Title: Rattus norvegicus Brefeldin A-inhibited guanine nucleotide-exchange protein 1 (Arfgef1) [D4A631]

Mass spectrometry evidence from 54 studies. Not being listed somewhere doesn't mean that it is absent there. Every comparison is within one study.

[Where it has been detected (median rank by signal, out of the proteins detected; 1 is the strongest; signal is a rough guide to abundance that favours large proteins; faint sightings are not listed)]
  neurointermediate lobe of pituitary  #500 of 7400 (2 studies, 320 to 680)
  spinal cord  #710 of 6200 (3 studies, 330 to 1500)
  INS-1 832/13 cells  #520 of 3200 (1 study)
  medial prefrontal cortex  #780 of 4500 (1 study)
  lateral septum  #780 of 3800 (1 study)
  left atrium  #1100 of 5600 (1 study)
  right atrium  #1100 of 5700 (1 study)
  cardiomyocytes  #1400 of 5500 (1 study)
  cortical neurons  #1300 of 4700 (1 study)
  NR8383 macrophages  #690 of 1300 (1 study)
  primitive heart tube  #1800 of 7100 (1 study)
  prostate  #1300 of 3900 (1 study)
  oligodendrocyte precursor cells  #1300 of 3400 (1 study)
  hippocampus  #1600 of 5600 (5 studies, 1000 to 2600)
  kidney  #1900 of 7300 (3 studies, 1900 to 2600)
  INS-1E cells  #1800 of 6300 (2 studies, 1400 to 2100)
  bone marrow mesenchymal stromal cells  #1900 of 7300 (1 study)
  NR8383 cells  #1400 of 3700 (2 studies, 790 to 2000)
  frontal cortex  #1800 of 5800 (2 studies, 440 to 3200)
  medial amygdala  #1600 of 4500 (1 study)
  PC12 cells  #1400 of 2900 (2 studies, 980 to 1800)
  INS-1 cells  #1900 of 5000 (1 study)
  cerebral cortex  #1700 of 3900 (1 study)
  RCS cells  #1600 of 3400 (1 study)
  nucleus accumbens  #2200 of 5900 (2 studies, 1400 to 3000)
  left ventricle  #2100 of 5400 (1 study)
  brain  #1700 of 3500 (5 studies, 1500 to 2900)
  submandibular gland  #2100 of 4700 (1 study)
  heart primordium  #2700 of 7200 (1 study)
  right ventricle  #2400 of 5300 (1 study)
  astrocytes  #2200 of 3700 (1 study)
  lung  #3000 of 6400 (2 studies, 1800 to 4200)
  R28 cells  #2500 of 4200 (1 study)
  Sertoli cells  #2500 of 4400 (1 study)
  heart  #2700 of 4400 (3 studies, 2600 to 2900)
  liver  #2600 of 3700 (3 studies, 1900 to 3600)
  kidney tubules  #3800 of 5900 (1 study)
  cultured neuronal cells  #4000 of 6300 (1 study)

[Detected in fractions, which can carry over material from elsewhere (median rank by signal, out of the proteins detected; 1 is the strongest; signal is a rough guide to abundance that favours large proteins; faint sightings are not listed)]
  frontal cortex, synaptosomes  #540 of 6700 (1 study)
  INS-1E cells, cytoplasm  #970 of 6800 (1 study)
  cultured neurons, membranes  #670 of 2300 (1 study)
  L6 myoblasts, membranes  #1800 of 6200 (1 study)

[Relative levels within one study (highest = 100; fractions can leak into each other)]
  left atrium 100, right atrium 90, left ventricle 31, right ventricle 25
  fractions of INS-1E cells: cytoplasm 100, whole 30, membranes 4, nucleus 3

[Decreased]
  7-day myotubes vs undifferentiated myoblasts — membrane-enriched fraction of rat L6 myoblast cell line differentiated into myotubes — 1.3-fold (n=3)

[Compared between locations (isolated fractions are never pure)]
  cytoplasm vs total lysate — Rattus norvegicus INS-1E cells — 2.5-fold higher (n=3)
  membrane fraction vs total lysate — Rattus norvegicus INS-1E cells — 10-fold lower (n=3)
  nucleus vs total lysate — Rattus norvegicus INS-1E cells — 12-fold lower (n=3)
  left atrium vs left ventricle — heart tissue of rats — 3.2-fold higher (n=3)
  right atrium vs right ventricle — heart tissue of rats — 3.6-fold higher (n=3)

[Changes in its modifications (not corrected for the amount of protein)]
  S1076 phosphorylation (D4A631): TPA vs untreated — differentiated rat L6 myotubes — 3.5-fold higher (n=3)
  S393 phosphorylation (D4A631): hyperosmotic stress vs untreated — differentiated rat L6 myotubes — 2.7-fold lower (n=3)